## Rtf2 Replication termination factor 2 in Rattus norvegicus

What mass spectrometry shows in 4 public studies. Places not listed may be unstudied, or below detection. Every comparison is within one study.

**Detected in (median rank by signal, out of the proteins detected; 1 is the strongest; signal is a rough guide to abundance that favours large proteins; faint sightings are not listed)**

• spermatids | no. 2900 of 4200 (1 study)
• heart primordium | no. 4000 of 7200 (1 study)
• primitive heart tube | no. 4700 of 7100 (1 study)
• INS-1E cells | no. 6200 of 10000 (1 study)

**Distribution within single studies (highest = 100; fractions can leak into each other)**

• fractions of INS-1E cells: nucleus 100, cytoplasm 51, whole 32, membranes 15

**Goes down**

• rat INS-1E insulinoma cells | thapsigargin 200 nM (4 h) vs untreated | 1.9x (n=2)
• rat INS-1E insulinoma cells | thapsigargin 200 nM (16 h) vs untreated | 2.3x (n=2)
• rat INS-1E insulinoma cells | thapsigargin 200 nM (24 h) vs untreated | 2.1x (n=2)

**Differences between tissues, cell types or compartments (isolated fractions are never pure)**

• Rattus norvegicus INS-1E cells | nucleus vs total lysate | 3x higher (n=3)